Pseudomonas aeruginosa Probable Resistance-Nodulation-Cell Division (RND) efflux transporter (PA3676) [Q9HXW4]

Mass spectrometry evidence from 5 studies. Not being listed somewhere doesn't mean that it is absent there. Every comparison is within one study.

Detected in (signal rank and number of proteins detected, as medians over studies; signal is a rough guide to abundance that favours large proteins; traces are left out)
* cultured cells | rank 1800 of 3800 (5 studies, 1600 to 1900)

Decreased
* oxaborole-resistant mutant 5 vs wild type, in Pseudomonas aeruginosa cultured in LB medium to early stationary phase: 2.2× (n=4)
* oxaborole-resistant mutant 7 vs wild type, in Pseudomonas aeruginosa cultured in LB medium to early stationary phase: 2× (n=4)
* oxaborole-resistant mutant 10 vs wild type, in Pseudomonas aeruginosa cultured in LB medium to early stationary phase: 1.7× (n=4)
* oxaborole-resistant mutant 11 vs wild type, in Pseudomonas aeruginosa cultured in LB medium to early stationary phase: 3.3× (n=4)
* 10 µM D3 vs DMSO, in Pseudomonas aeruginosa PAO1 cells: 1.9× (n=4)